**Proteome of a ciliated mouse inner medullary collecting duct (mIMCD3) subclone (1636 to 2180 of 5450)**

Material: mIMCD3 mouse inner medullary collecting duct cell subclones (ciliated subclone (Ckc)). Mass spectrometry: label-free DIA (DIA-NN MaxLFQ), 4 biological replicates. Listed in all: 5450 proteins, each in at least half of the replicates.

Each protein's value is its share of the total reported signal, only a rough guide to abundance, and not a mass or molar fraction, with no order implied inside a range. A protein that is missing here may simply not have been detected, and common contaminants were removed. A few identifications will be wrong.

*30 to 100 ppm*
- Aaas (Aladin)
- Aarsd1 (Alanyl-tRNA editing protein Aarsd1)
- Abcd3 (ATP-binding cassette sub-family D member 3)
- Acad8 (Isobutyryl-CoA dehydrogenase, mitochondrial)
- Acp1 (Low molecular weight phosphotyrosine protein phosphatase)
- Acsf3 (Malonate--CoA ligase ACSF3, mitochondrial)
- Acsl4 (Long-chain-fatty-acid--CoA ligase 4)
- Adgrl2 (Adhesion G protein-coupled receptor L2)
- Adk (Adenosine kinase)
- Adnp (Activity-dependent neuroprotector homeobox protein)
- Afap1l2 (Actin filament-associated protein 1-like 2)
- Agrn (Agrin)
- Ahsa2 (Activator of 90 kDa heat shock protein ATPase homolog 2)
- Akr1a1 (Aldo-keto reductase family 1 member A1)
- Aldh6a1 (Methylmalonate-semialdehyde/malonate-semialdehyde dehydrogenase [acylating], mitochondrial)
- Anapc1 (Anaphase-promoting complex subunit 1)
- Anapc5 (Anaphase-promoting complex subunit 5)
- Ankrd17 (Ankyrin repeat domain-containing protein 17)
- Ap2a1 (AP-2 complex subunit alpha-1)
- Ap3b1 (AP-3 complex subunit beta-1)
- Apeh (Acylamino-acid-releasing enzyme)
- Apip (Methylthioribulose-1-phosphate dehydratase)
- Aplp2 (Amyloid beta precursor like protein 2)
- Apmap (Adipocyte plasma membrane-associated protein)
- Aprt (Adenine phosphoribosyltransferase)
- Arf1 (ADP-ribosylation factor 1)
- Arf6 (ADP-ribosylation factor 6)
- Arfgap2 (ADP-ribosylation factor GTPase-activating protein 2)
- Arhgef2 (Rho guanine nucleotide exchange factor 2)
- Arhgef40 (Rho guanine nucleotide exchange factor 40)
- Arhgef7 (Rho guanine nucleotide exchange factor 7)
- Arid1a (AT-rich interactive domain-containing protein 1A)
- Arid2 (AT-rich interactive domain-containing protein 2)
- Arl2 (ADP-ribosylation factor-like protein 2)
- Arl6 (ADP-ribosylation factor-like protein 6)
- Armc1 (Armadillo repeat-containing protein 1)
- Arsb (Arylsulfatase B)
- Atl2 (Atlastin-2)
- Atp2b1 (Plasma membrane calcium-transporting ATPase 1)
- Atp6v1c1 (V-type proton ATPase subunit C 1)
- B3glct (Beta-1,3-glucosyltransferase)
- Baiap2l1 (BAR/IMD domain-containing adapter protein 2-like 1)
- Bckdha (2-oxoisovalerate dehydrogenase subunit alpha, mitochondrial)
- Bckdhb (2-oxoisovalerate dehydrogenase subunit beta, mitochondrial)
- Bcl2l13 (Bcl-2-like protein 13)
- Bles03 (UPF0696 protein C11orf68 homolog)
- Bola2 (BolA-like protein 2)
- Bpnt2 (Golgi-resident adenosine 3',5'-bisphosphate 3'-phosphatase)
- Brcc3 (Lys-63-specific deubiquitinase BRCC36)
- Bud13 (BUD13 homolog)
- Bysl (Bystin)
- Cab39 (Calcium-binding protein 39)
- Capn1 (Calpain-1 catalytic subunit)
- Casp8 (Caspase-8)
- Cast (Calpastatin)
- Cbr2 (Carbonyl reductase [NADPH] 2)
- Cbr4 (3-oxoacyl-[acyl-carrier-protein] reductase)
- Ccdc124 (Coiled-coil domain-containing protein 124)
- Ccdc50 (Coiled-coil domain-containing protein 50)
- Ccdc9 (Coiled-coil domain-containing protein 9)
- Ccna2 (Cyclin-A2)
- Cd34 (Hematopoietic progenitor cell antigen CD34)
- Cdc23 (Cell division cycle protein 23 homolog)
- Cdc40 (Pre-mRNA-processing factor 17)
- Cdc42ep1 (Cdc42 effector protein 1)
- Cdca8 (Borealin)
- Cdh1 (Cadherin-1)
- Cdh6 (Cadherin-6)
- Cdk4 (Cyclin-dependent kinase 4)
- Cdkn2aip (CDKN2A-interacting protein)
- Cdkn2aipnl (CDKN2AIP N-terminal-like protein)
- Chaf1a (Chromatin assembly factor 1 subunit A)
- Champ1 (Chromosome alignment-maintaining phosphoprotein 1)
- Chchd5 (Coiled-coil-helix-coiled-coil-helix domain-containing protein 5)
- Chmp1b2 (Charged multivesicular body protein 1B2)
- Chmp4b (Charged multivesicular body protein 4b)
- Cic (Protein capicua homolog)
- Cip2a (Protein CIP2A)
- Clint1 (Clathrin interactor 1)
- Clp1 (Polyribonucleotide 5'-hydroxyl-kinase Clp1)
- Clpb (Mitochondrial disaggregase)
- Cnot2 (CCR4-NOT transcription complex subunit 2)
- Cnot6l (CCR4-NOT transcription complex subunit 6-like)
- Coa3 (Cytochrome c oxidase assembly factor 3 homolog, mitochondrial)
- Col4a2 (Collagen alpha-2(IV) chain)
- Cops5 (COP9 signalosome complex subunit 5)
- Copz1 (Coatomer subunit zeta-1)
- Cox6a1 (Cytochrome c oxidase subunit 6A1, mitochondrial)
- Cpsf1 (Cleavage and polyadenylation specificity factor subunit 1)
- Creb1 (Cyclic AMP-responsive element-binding protein 1)
- Cstf3 (Cleavage stimulation factor subunit 3)
- Cth (Cystathionine gamma-lyase)
- Cttnbp2nl (CTTNBP2 N-terminal-like protein)
- Cul4b (Cullin-4B)
- Cwc22 (Pre-mRNA-splicing factor CWC22 homolog)
- Cyb5a (Cytochrome b5)
- Cyp51a1 (Lanosterol 14-alpha demethylase)
- Cyth2 (Cytohesin-2)
- Dars2 (Aspartate--tRNA ligase, mitochondrial)
- Dbt (Lipoamide acyltransferase component of branched-chain alpha-keto acid dehydrogenase complex, mitochondrial)
- Dcaf8 (DDB1- and CUL4-associated factor 8)
- Dcps (m7GpppX diphosphatase)
- Ddi2 (Protein DDI1 homolog 2)
- Ddx3y (ATP-dependent RNA helicase DDX3Y)
- Ddx50 (ATP-dependent RNA helicase DDX50)
- Ddx56 (Probable ATP-dependent RNA helicase DDX56)
- Decr2 (Peroxisomal 2,4-dienoyl-CoA reductase [(3E)-enoyl-CoA-producing])
- Dhfr (Dihydrofolate reductase)
- Dhodh (Dihydroorotate dehydrogenase (quinone), mitochondrial)
- Dlg1 (Disks large homolog 1)
- Dnaaf10 (Dynein axonemal assembly factor 10)
- Dnajb1 (DnaJ homolog subfamily B member 1)
- Dnajb4 (DnaJ homolog subfamily B member 4)
- Dnajc19 (Mitochondrial import inner membrane translocase subunit TIM14)
- Dnajc3 (DnaJ homolog subfamily C member 3)
- Dnajc8 (DnaJ homolog subfamily C member 8)
- Dock7 (Dedicator of cytokinesis protein 7)
- Dr1 (Protein Dr1)
- Drg2 (Developmentally-regulated GTP-binding protein 2)
- Dsc2 (Desmocollin-2)
- Dtymk (Thymidylate kinase)
- Dus3l (tRNA-dihydrouridine(47) synthase [NAD(P)(+)]-like)
- Dync1li1 (Cytoplasmic dynein 1 light intermediate chain 1)
- Ebna1bp2 (Probable rRNA-processing protein EBP2)
- Echdc3 (Enoyl-CoA hydratase domain-containing protein 3, mitochondrial)
- Edc3 (Enhancer of mRNA-decapping protein 3)
- Eed (Polycomb protein EED)
- Efemp2 (EGF-containing fibulin-like extracellular matrix protein 2)
- Ehmt1 (Histone-lysine N-methyltransferase EHMT1)
- Eif1 (Eukaryotic translation initiation factor 1)
- Eif1ax (Eukaryotic translation initiation factor 1A, X-chromosomal)
- Eif2ak2 (Interferon-induced, double-stranded RNA-activated protein kinase)
- Eif3j1/Eif3j2 (Eukaryotic translation initiation factor 3 subunit J-A)
- Elp1 (Elongator complex protein 1)
- Emb (Embigin)
- Enpep (Glutamyl aminopeptidase)
- Ensa (Alpha-endosulfine)
- Entpd5 (Ectonucleoside triphosphate diphosphohydrolase 5)
- Epm2aip1 (EPM2A-interacting protein 1)
- Eps8l2 (Epidermal growth factor receptor kinase substrate 8-like protein 2)
- Erap1 (Endoplasmic reticulum aminopeptidase 1)
- Erc1 (ELKS/Rab6-interacting/CAST family member 1)
- Ergic2 (Endoplasmic reticulum-Golgi intermediate compartment protein 2)
- Ergic3 (Endoplasmic reticulum-Golgi intermediate compartment protein 3)
- Erh (Enhancer of rudimentary homolog)
- Evpl (Envoplakin)
- Ewsr1 (RNA-binding protein EWS)
- Exosc3 (Exosome complex component RRP40)
- Exosc7 (Exosome complex exonuclease RRP42)
- Exosc9 (Exosome complex component RRP45)
- Ezh2 (Histone-lysine N-methyltransferase EZH2)
- F3 (Tissue factor)
- Fads3 (Fatty acid desaturase 3)
- Faf1 (FAS-associated factor 1)
- Fam162a (Protein FAM162A)
- Fam50a (Protein FAM50A)
- Fam83h (Protein FAM83H)
- Farp1 (FERM, ARHGEF and pleckstrin domain-containing protein 1)
- Fcho2 (F-BAR domain only protein 2)
- Fech (Ferrochelatase, mitochondrial)
- Fnta (Protein farnesyltransferase/geranylgeranyltransferase type-1 subunit alpha)
- Frg1 (Protein FRG1)
- Ftsj3 (pre-rRNA 2'-O-ribose RNA methyltransferase FTSJ3)
- Gak (Cyclin-G-associated kinase)
- Galnt2 (Polypeptide N-acetylgalactosaminyltransferase 2)
- Gapvd1 (GTPase-activating protein and VPS9 domain-containing protein 1)
- Gba1 (Lysosomal acid glucosylceramidase)
- Gcc2 (GRIP and coiled-coil domain-containing protein 2)
- Gcdh (Glutaryl-CoA dehydrogenase, mitochondrial)
- Gfpt1 (Glutamine--fructose-6-phosphate aminotransferase [isomerizing] 1)
- Gipc1 (PDZ domain-containing protein GIPC1)
- Git1 (ARF GTPase-activating protein GIT1)
- Gla (Alpha-galactosidase A)
- Glb1 (Beta-galactosidase)
- Glipr2 (Golgi-associated plant pathogenesis-related protein 1)
- Glrx3 (Glutaredoxin-3)
- Gmfb (Glia maturation factor beta)
- Gmppb (Mannose-1-phosphate guanylyltransferase catalytic subunit beta)
- Gnl1 (Guanine nucleotide-binding protein-like 1)
- Golga2 (Golgin subfamily A member 2)
- Golph3 (Golgi phosphoprotein 3)
- Gopc (Golgi-associated PDZ and coiled-coil motif-containing protein)
- Gpt2 (Alanine aminotransferase 2)
- Gstm2 (Glutathione S-transferase Mu 2)
- Gstm5 (Glutathione S-transferase Mu 5)
- Gtf2a2 (Transcription initiation factor IIA subunit 2)
- Gtf2f2 (General transcription factor IIF subunit 2)
- Gtf3c4 (General transcription factor 3C polypeptide 4)
- Gtpbp6 (Putative GTP-binding protein 6)
- Gvin1 (Interferon-induced very large GTPase 1)
- Gyg1 (Glycogenin-1)
- H2-K1 (H-2 class I histocompatibility antigen, K-B alpha chain)
- Hars2 (Histidine--tRNA ligase, mitochondrial)
- Hat1 (Histone acetyltransferase type B catalytic subunit)
- Hax1 (HCLS1-associated protein X-1)
- Heatr3 (HEAT repeat-containing protein 3)
- Herc4 (Probable E3 ubiquitin-protein ligase HERC4)
- Hip1 (Huntingtin-interacting protein 1)
- Hs1bp3 (HCLS1-binding protein 3)
- Hsd17b10 (3-hydroxyacyl-CoA dehydrogenase type-2)
- Hsd17b8 ((3R)-3-hydroxyacyl-CoA dehydrogenase)
- Hspa14 (Heat shock 70 kDa protein 14)
- Htra2 (Serine protease HTRA2, mitochondrial)
- Idi1 (Isopentenyl-diphosphate Delta-isomerase 1)
- Igf1r (Insulin-like growth factor 1 receptor)
- Ilk (Scaffold protein ILK)
- Ilkap (Integrin-linked kinase-associated serine/threonine phosphatase 2C)
- Imp3 (U3 small nucleolar ribonucleoprotein protein IMP3)
- Imp4 (U3 small nucleolar ribonucleoprotein protein IMP4)
- Impa2 (Inositol monophosphatase 2)
- Impdh1 (Inosine-5'-monophosphate dehydrogenase 1)
- Inf2 (Inverted formin-2)
- Ints10 (Integrator complex subunit 10)
- Ipo4 (Importin-4)
- Ipo9 (Importin-9)
- Irf2bpl (Probable E3 ubiquitin-protein ligase IRF2BPL)
- Isyna1 (Inositol-3-phosphate synthase 1)
- Itpa (Inosine triphosphate pyrophosphatase)
- Jade1 (Protein Jade-1)
- Kif11 (Kinesin-like protein KIF11)
- Klc3 (Kinesin light chain 3)
- Ktn1 (Kinectin)
- L2hgdh (L-2-hydroxyglutarate dehydrogenase, mitochondrial)
- Lactb2 (Endoribonuclease LACTB2)
- Lamc1 (Laminin subunit gamma-1)
- Las1l (Ribosomal biogenesis protein LAS1L)
- Leo1 (RNA polymerase-associated protein LEO1)
- Letm1 (Mitochondrial proton/calcium exchanger protein)
- Lig3 (DNA ligase 3)
- Lims1 (LIM and senescent cell antigen-like-containing domain protein 1)
- Lipg (Endothelial lipase)
- Lrba (Lipopolysaccharide-responsive and beige-like anchor protein)
- Lss (Lanosterol synthase)
- Ltn1 (E3 ubiquitin-protein ligase listerin)
- Luc7l (Putative RNA-binding protein Luc7-like 1)
- Lxn (Latexin)
- Ly75 (Lymphocyte antigen 75)
- Lyar (Cell growth-regulating nucleolar protein)
- Lyn (Tyrosine-protein kinase Lyn)
- Lyrm4 (LYR motif-containing protein 4)
- Lzts2 (Leucine zipper putative tumor suppressor 2)
- Maff (Transcription factor MafF)
- Mak16 (Protein MAK16 homolog)
- Man2b1 (Lysosomal alpha-mannosidase)
- Map1s (Microtubule-associated protein 1S)
- Memo1 (Protein MEMO1)
- Metap2 (Methionine aminopeptidase 2)
- Mex3d (RNA-binding protein MEX3D)
- Mfge8 (Lactadherin)
- Mmab (Corrinoid adenosyltransferase MMAB)
- Mrpl1 (Large ribosomal subunit protein uL1m)
- Mrpl14 (Large ribosomal subunit protein uL14m)
- Mrpl15 (Large ribosomal subunit protein uL15m)
- Mrpl19 (Large ribosomal subunit protein bL19m)
- Mrpl2 (Large ribosomal subunit protein uL2m)
- Mrpl22 (Large ribosomal subunit protein uL22m)
- Mrpl4 (Large ribosomal subunit protein uL4m)
- Mrpl41 (Large ribosomal subunit protein mL41)
- Mrpl45 (Large ribosomal subunit protein mL45)
- Mrpl55 (Large ribosomal subunit protein mL55)
- Mrps10 (Small ribosomal subunit protein uS10m)
- Mrps11 (Small ribosomal subunit protein uS11m)
- Mrps2 (Small ribosomal subunit protein uS2m)
- Mrps24 (Small ribosomal subunit protein uS3m)
- Mrps25 (Small ribosomal subunit protein mS25)
- Mrps30 (Large ribosomal subunit protein mL65)
- Mrps6 (Small ribosomal subunit protein bS6m)
- Mrtfb (Myocardin-related transcription factor B)
- Msrb3 (Methionine-R-sulfoxide reductase B3, mitochondrial)
- Mtarc2 (Mitochondrial amidoxime reducing component 2)
- Mvd (Diphosphomevalonate decarboxylase)
- Nabp2 (SOSS complex subunit B1)
- Napg (Gamma-soluble NSF attachment protein)
- Naxd (ATP-dependent (S)-NAD(P)H-hydrate dehydratase)
- Ncbp1 (Nuclear cap-binding protein subunit 1)
- Ncbp2 (Nuclear cap-binding protein subunit 2)
- Ncbp3 (Nuclear cap-binding protein subunit 3)
- Ndufa10 (NADH dehydrogenase [ubiquinone] 1 alpha subcomplex subunit 10, mitochondrial)
- Ndufs2 (NADH dehydrogenase [ubiquinone] iron-sulfur protein 2, mitochondrial)
- Ndufv2 (NADH dehydrogenase [ubiquinone] flavoprotein 2, mitochondrial)
- Nfib (Nuclear factor 1 B-type)
- Nfkb2 (Nuclear factor NF-kappa-B p100 subunit)
- Nfyc (Nuclear transcription factor Y subunit gamma)
- Nhlrc2 (NHL repeat-containing protein 2)
- Nhsl3 (NHS-like protein 3)
- Nisch (Nischarin)
- Nit1 (Deaminated glutathione amidase)
- Nnt (NAD(P) transhydrogenase, mitochondrial)
- Noc4l (Nucleolar complex protein 4 homolog)
- Nol10 (Nucleolar protein 10)
- Nol6 (Nucleolar protein 6)
- Nrbp1 (Nuclear receptor-binding protein)
- Nsd2 (Histone-lysine N-methyltransferase NSD2)
- Nsmce3 (Non-structural maintenance of chromosomes element 3 homolog)
- Nubp2 (Cytosolic Fe-S cluster assembly factor NUBP2)
- Nudt16l1 (Tudor-interacting repair regulator protein)
- Nup188 (Nucleoporin NUP188)
- Nvl (Nuclear valosin-containing protein-like)
- Ogfr (Opioid growth factor receptor)
- Osbp (Oxysterol-binding protein 1)
- Osbpl9 (Oxysterol-binding protein-related protein 9)
- Ostf1 (Osteoclast-stimulating factor 1)
- Otud4 (OTU domain-containing protein 4)
- Otud7b (OTU domain-containing protein 7B)
- P4ha2 (Prolyl 4-hydroxylase subunit alpha-2)
- Pald1 (Paladin)
- Palm (Paralemmin-1)
- Pals2 (Protein PALS2)
- Patj (InaD-like protein)
- Pcca (Propionyl-CoA carboxylase alpha chain, mitochondrial)
- Pcid2 (PCI domain-containing protein 2)
- Pdcd6 (Programmed cell death protein 6)
- Pdk3 ([Pyruvate dehydrogenase (acetyl-transferring)] kinase isozyme 3, mitochondrial)
- Pfdn6 (Prefoldin subunit 6)
- Pfn2 (Profilin-2)
- Pgm2 (Phosphopentomutase)
- Pgp (Glycerol-3-phosphate phosphatase)
- Phf10 (PHD finger protein 10)
- Phrf1 (PHD and RING finger domain-containing protein 1)
- Pigs (GPI-anchor transamidase component PIGS)
- Pin1 (Peptidyl-prolyl cis-trans isomerase NIMA-interacting 1)
- Pip4k2c (Phosphatidylinositol 5-phosphate 4-kinase type-2 gamma)
- Pip4p2 (Type 2 phosphatidylinositol 4,5-bisphosphate 4-phosphatase)
- Plaa (Phospholipase A-2-activating protein)
- Plbd2 (Putative phospholipase B-like 2)
- Plcb3 (1-phosphatidylinositol 4,5-bisphosphate phosphodiesterase beta-3)
- Plekha2 (Pleckstrin homology domain-containing family A member 2)
- Plod1 (Procollagen-lysine,2-oxoglutarate 5-dioxygenase 1)
- Plrg1 (Pleiotropic regulator 1)
- Pls3 (Plastin-3)
- Plscr3 (Phospholipid scramblase 3)
- Pmm2 (Phosphomannomutase 2)
- Pnkp (Bifunctional polynucleotide phosphatase/kinase)
- Pnp (Purine nucleoside phosphorylase)
- Pola2 (DNA polymerase alpha subunit B)
- Pold1 (DNA polymerase delta catalytic subunit)
- Pold2 (DNA polymerase delta subunit 2)
- Pold3 (DNA polymerase delta subunit 3)
- Polr2g (DNA-directed RNA polymerase II subunit RPB7)
- Ppig (Peptidyl-prolyl cis-trans isomerase G)
- Ppm1b (Protein phosphatase 1B)
- Ppme1 (Protein phosphatase methylesterase 1)
- Ppox (Protoporphyrinogen oxidase)
- Ppp1r18 (Phostensin)
- Ppp1r7 (Protein phosphatase 1 regulatory subunit 7)
- Ppp2r2a (Serine/threonine-protein phosphatase 2A 55 kDa regulatory subunit B alpha isoform)
- Ppp4r3a (Serine/threonine-protein phosphatase 4 regulatory subunit 3A)
- Ppwd1 (Peptidylprolyl isomerase domain and WD repeat-containing protein 1)
- Preb (Guanine nucleotide-exchange factor SEC12)
- Prkag1 (5'-AMP-activated protein kinase subunit gamma-1)
- Prkar2a (cAMP-dependent protein kinase type II-alpha regulatory subunit)
- Prkar2b (cAMP-dependent protein kinase type II-beta regulatory subunit)
- Prkra (Interferon-inducible double-stranded RNA-dependent protein kinase activator A)
- Prkrip1 (PRKR-interacting protein 1)
- Prmt5 (Protein arginine N-methyltransferase 5)
- Prom1 (Prominin-1)
- Prpf38b (Pre-mRNA-splicing factor 38B)
- Prps1 (Ribose-phosphate pyrophosphokinase 1)
- Prrc1 (Protein PRRC1)
- Prrc2a (Protein PRRC2A)
- Prrc2c (Protein PRRC2C)
- Prxl2a (Peroxiredoxin-like 2A)
- Psmf1 (Proteasome inhibitor PI31 subunit)
- Ptcd3 (Small ribosomal subunit protein mS39)
- Ptms (Parathymosin)
- Ptpn12 (Tyrosine-protein phosphatase non-receptor type 12)
- Ptpn2 (Tyrosine-protein phosphatase non-receptor type 2)
- Ptprj (Receptor-type tyrosine-protein phosphatase eta)
- Pum2 (Pumilio homolog 2)
- Pwp1 (Periodic tryptophan protein 1 homolog)
- Pxdn (Peroxidasin homolog)
- Pycr1 (Pyrroline-5-carboxylate reductase 1, mitochondrial)
- Q9D937 (Uncharacterized protein C11orf98 homolog)
- Rab11fip1 (Rab11 family-interacting protein 1)
- Rab3gap1 (Rab3 GTPase-activating protein catalytic subunit)
- Rab5a (Ras-related protein Rab-5A)
- Rab8b (Ras-related protein Rab-8B)
- Racgap1 (Rac GTPase-activating protein 1)
- Rad23a (UV excision repair protein RAD23 homolog A)
- Rai14 (Ankycorbin)
- Rbm15 (RNA-binding protein 15)
- Rbm4 (RNA-binding protein 4)
- Rbm45 (RNA-binding protein 45)
- Rbm5 (RNA-binding protein 5)
- Rbms2 (RNA-binding motif, single-stranded-interacting protein 2)
- Rbpj (Recombining binding protein suppressor of hairless)
- Rdh11 (Retinol dehydrogenase 11)
- Rex1bd (Required for excision 1-B domain-containing protein)
- Rheb (GTP-binding protein Rheb)
- RO60 (RNA-binding protein Ro60)
- Rock2 (Rho-associated protein kinase 2)
- Rpap3 (RNA polymerase II-associated protein 3)
- Rpn2 (Dolichyl-diphosphooligosaccharide--protein glycosyltransferase subunit 2)
- Rpp25l (Ribonuclease P protein subunit p25-like protein)
- Rpp40 (Ribonuclease P protein subunit p40)
- Rprd1b (Regulation of nuclear pre-mRNA domain-containing protein 1B)
- Rps6ka1 (Ribosomal protein S6 kinase alpha-1)
- Rras2 (Ras-related protein R-Ras2)
- Rrbp1 (Ribosome-binding protein 1)
- Rrm2 (Ribonucleoside-diphosphate reductase subunit M2)
- Rrp12 (RRP12-like protein)
- Rrp9 (U3 small nucleolar RNA-interacting protein 2)
- Rsrc2 (Arginine/serine-rich coiled-coil protein 2)
- Rtn4ip1 (NAD(P)H oxidoreductase RTN4IP1, mitochondrial)
- S100a6 (Protein S100-A6)
- Sart1 (U4/U6.U5 tri-snRNP-associated protein 1)
- Sbds (Ribosome maturation protein SBDS)
- Scamp2 (Secretory carrier-associated membrane protein 2)
- Scfd1 (Sec1 family domain-containing protein 1)
- Scyl1 (N-terminal kinase-like protein)
- Sde2 (Splicing regulator SDE2)
- Sdf2 (Stromal cell-derived factor 2)
- Sdf2l1 (Stromal cell-derived factor 2-like protein 1)
- Sdhaf2 (Succinate dehydrogenase assembly factor 2, mitochondrial)
- Sdr39u1 (Epimerase family protein SDR39U1)
- Sec23ip (SEC23-interacting protein)
- Sec24a (Protein transport protein Sec24A)
- Sf3b5 (Splicing factor 3B subunit 5)
- Sh2d4a (SH2 domain-containing protein 4A)
- Sh3bgrl (Adapter Sh3bgrl)
- Sh3bp4 (SH3 domain-binding protein 4)
- Sh3glb1 (Endophilin-B1)
- Sh3glb2 (Endophilin-B2)
- Shc1 (SHC-transforming protein 1)
- Shroom2 (Protein Shroom2)
- Sil1 (Nucleotide exchange factor SIL1)
- Sipa1 (Signal-induced proliferation-associated protein 1)
- Slbp (Histone RNA hairpin-binding protein)
- Slc12a2 (Solute carrier family 12 member 2)
- Slc25a1 (Tricarboxylate transport protein, mitochondrial)
- Slc25a11 (Mitochondrial 2-oxoglutarate/malate carrier protein)
- Slc25a12 (Electrogenic aspartate/glutamate antiporter SLC25A12, mitochondrial)
- Smad4 (Mothers against decapentaplegic homolog 4)
- Smarcb1 (SWI/SNF-related matrix-associated actin-dependent regulator of chromatin subfamily B member 1)
- Smarcd2 (SWI/SNF-related matrix-associated actin-dependent regulator of chromatin subfamily D member 2)
- Smarce1 (SWI/SNF-related matrix-associated actin-dependent regulator of chromatin subfamily E member 1)
- Snap29 (Synaptosomal-associated protein 29)
- Snrnp27 (U4/U6.U5 small nuclear ribonucleoprotein 27 kDa protein)
- Snrpa (U1 small nuclear ribonucleoprotein A)
- Snx1 (Sorting nexin-1)
- Snx6 (Sorting nexin-6)
- Spag7 (Sperm-associated antigen 7)
- Spart (Spartin)
- Spats2 (Spermatogenesis-associated serine-rich protein 2)
- Specc1 (Cytospin-B)
- Spout1 (28S rRNA (uridine-N(3))-methyltransferase)
- Spr (Sepiapterin reductase)
- Sptlc1 (Serine palmitoyltransferase 1)
- Sqstm1 (Sequestosome-1)
- Srp54 (Signal recognition particle subunit SRP54)
- Srpra (Signal recognition particle receptor subunit alpha)
- Ss18 (Protein SSXT)
- Ssr1 (Translocon-associated protein subunit alpha)
- Ssr4 (Translocon-associated protein subunit delta)
- Stag2 (Cohesin subunit SA-2)
- Stau1 (Double-stranded RNA-binding protein Staufen homolog 1)
- Steap2 (Metalloreductase STEAP2)
- Stk11ip (Serine/threonine-protein kinase 11-interacting protein)
- Stk3 (Serine/threonine-protein kinase 3)
- Stn1 (CST complex subunit STN1)
- Strip1 (Striatin-interacting protein 1)
- Stub1 (E3 ubiquitin-protein ligase CHIP)
- Sumf2 (Inactive C-alpha-formylglycine-generating enzyme 2)
- Taf12 (Transcription initiation factor TFIID subunit 12)
- Tarbp2 (RISC-loading complex subunit TARBP2)
- Tbc1d15 (TBC1 domain family member 15)
- Tbcd (Tubulin-specific chaperone D)
- Tbrg4 (FAST kinase domain-containing protein 4)
- Tecr (Very-long-chain enoyl-CoA reductase)
- Tex10 (Testis-expressed protein 10)
- Tfeb (Transcription factor EB)
- Thoc3 (THO complex subunit 3)
- Thoc5 (THO complex subunit 5 homolog)
- Thoc6 (THO complex subunit 6 homolog)
- Thumpd1 (THUMP domain-containing protein 1)
- Timm10b (Mitochondrial import inner membrane translocase subunit Tim10 B)
- Timm50 (Mitochondrial import inner membrane translocase subunit TIM50)
- Tm9sf4 (Transmembrane 9 superfamily member 4)
- Tmed2 (Transmembrane emp24 domain-containing protein 2)
- Tmed5 (Transmembrane emp24 domain-containing protein 5)
- Tmem70 (Transmembrane protein 70, mitochondrial)
- Tmem9 (Proton-transporting V-type ATPase complex assembly regulator TMEM9)
- Tmx3 (Protein disulfide-isomerase TMX3)
- Tnks1bp1 (182 kDa tankyrase-1-binding protein)
- Tnpo3 (Transportin-3)
- Top2a (DNA topoisomerase 2-alpha)
- Tpd52l2 (Tumor protein D54)
- Trappc3 (Trafficking protein particle complex subunit 3)
- Trappc4 (Trafficking protein particle complex subunit 4)
- Trip10 (Cdc42-interacting protein 4)
- Trip13 (Pachytene checkpoint protein 2 homolog)
- Trip6 (Thyroid receptor-interacting protein 6)
- Trmt10a (tRNA methyltransferase 10 homolog A)
- Trmt2a (tRNA (uracil-5-)-methyltransferase homolog A)
- Trmt6 (tRNA (adenine(58)-N(1))-methyltransferase non-catalytic subunit TRM6)
- Trpv4 (Transient receptor potential cation channel subfamily V member 4)
- Tsc22d1 (TSC22 domain family protein 1)
- Tsnax (Translin-associated protein X)
- Ttll12 (Tubulin--tyrosine ligase-like protein 12)
- Txlna (Alpha-taxilin)
- Txndc17 (Thioredoxin domain-containing protein 17)
- Txndc9 (Thioredoxin domain-containing protein 9)
- Uap1l1 (UDP-N-acetylhexosamine pyrophosphorylase-like protein 1)
- Ubap2 (Ubiquitin-associated protein 2)
- Ube2r2 (Ubiquitin-conjugating enzyme E2 R2)
- Ubr4 (E3 ubiquitin-protein ligase UBR4)
- Uchl3 (Ubiquitin carboxyl-terminal hydrolase isozyme L3)
- Ufl1 (E3 UFM1-protein ligase 1)
- Ufsp2 (Ufm1-specific protease 2)
- Ugp2 (UTP--glucose-1-phosphate uridylyltransferase)
- Usp24 (Ubiquitin carboxyl-terminal hydrolase 24)
- Usp39 (Ubiquitin carboxyl-terminal hydrolase 39)
- Usp9x (Ubiquitin carboxyl-terminal hydrolase 9X)
- Utp18 (U3 small nucleolar RNA-associated protein 18 homolog)
- Utp4 (U3 small nucleolar RNA-associated protein 4 homolog)
- Vac14 (Protein VAC14 homolog)
- Vamp7 (Vesicle-associated membrane protein 7)
- Vbp1 (Prefoldin subunit 3)
- Vps36 (Vacuolar protein-sorting-associated protein 36)
- Vps45 (Vacuolar protein sorting-associated protein 45)
- Vps8 (Vacuolar protein sorting-associated protein 8 homolog)
- Wars1 (Tryptophan--tRNA ligase, cytoplasmic)
- Wars2 (Tryptophan--tRNA ligase, mitochondrial)
- Washc3 (WASH complex subunit 3)
- Wdr48 (WD repeat-containing protein 48)
- Wdr5 (WD repeat-containing protein 5)
- Wdr55 (WD repeat-containing protein 55)
- Wdr70 (WD repeat-containing protein 70)
- Wdr74 (WD repeat-containing protein 74)
- Wdr76 (WD repeat-containing protein 76)
- Wdr77 (Methylosome protein WDR77)
- Wnk1 (Serine/threonine-protein kinase WNK1)
- Wrnip1 (ATPase WRNIP1)
- Wtap (Pre-mRNA-splicing regulator WTAP)
- Xab2 (Pre-mRNA-splicing factor SYF1)
- Xpnpep3 (Xaa-Pro aminopeptidase 3)
- Xpo4 (Exportin-4)
- Xpo7 (Exportin-7)
- Ybx3 (Y-box-binding protein 3)
- Ythdf2 (YTH domain-containing family protein 2)
- Zc3h13 (Zinc finger CCCH domain-containing protein 13)
- Zc3h15 (Zinc finger CCCH domain-containing protein 15)
- Znf207 (BUB3-interacting and GLEBS motif-containing protein ZNF207)
- Znf326 (DBIRD complex subunit ZNF326)
- Znf593 (Zinc finger protein 593)